SPTAN1, Uncharacterized protein, Cavia porcellus [A0A286XLL1]

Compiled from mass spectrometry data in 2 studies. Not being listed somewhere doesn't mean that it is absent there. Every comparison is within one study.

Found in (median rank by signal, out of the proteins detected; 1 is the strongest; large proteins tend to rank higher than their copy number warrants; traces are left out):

choroid; rank 3 of 6700 (1 study)
sclera; rank 5 of 6100 (1 study)
retina; rank 6 of 6600 (1 study)
cochlea; rank 25 of 1300 (1 study)